Sus scrofa TBXAS1 (Thromboxane-A synthase) [P47787]

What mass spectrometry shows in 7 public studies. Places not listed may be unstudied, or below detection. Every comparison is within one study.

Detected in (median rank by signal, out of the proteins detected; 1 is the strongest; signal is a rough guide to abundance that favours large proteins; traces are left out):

* pancreas — #1900 of 6500 (2 studies, 1700 to 2100)
* lung — #1900 of 6100 (1 study)
* peripheral blood mononuclear cells — #1800 of 2800 (1 study)
* lung — #2800 of 4600 (1 study)
* endometrium — #3200 of 5100 (1 study)
* pancreatic ductal organoids — #4100 of 8300 (1 study)